Metabolites identified in spent coffee grounds fermented by Paenibacillus peoriae

Spent coffee grounds served as the growth substrate for Paenibacillus peoriae, a plant-associated relative of P. polymyxa, over an eight-day time course. Methanol extracts of the whole fermented material were run on reversed-phase LC-MS/MS in positive ion mode. Compounds were annotated by spectral library matching, which names only a minority of the detected features.

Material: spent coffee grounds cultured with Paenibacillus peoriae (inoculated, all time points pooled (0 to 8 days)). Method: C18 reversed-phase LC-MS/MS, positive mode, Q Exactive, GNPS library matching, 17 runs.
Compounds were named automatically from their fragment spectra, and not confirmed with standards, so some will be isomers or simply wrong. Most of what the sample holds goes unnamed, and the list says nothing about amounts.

* Chlorogenic acid: identified in 14 of 17 runs
* Citric acid: identified in 14 of 17 runs
* pyroGlu-Pro: identified in 13 of 17 runs
* 3,4-Dimethoxycinnamic acid: identified in 12 of 17 runs
* Phenylalanine: identified in 6 of 17 runs
* N-Acetylphenylalanine: identified in 2 of 17 runs

The annotated compounds are dominated by coffee-derived phenolics and citric acid, which reflect the substrate rather than bacterial metabolism. N-acetylphenylalanine is an acetylated amino acid that microbes can produce.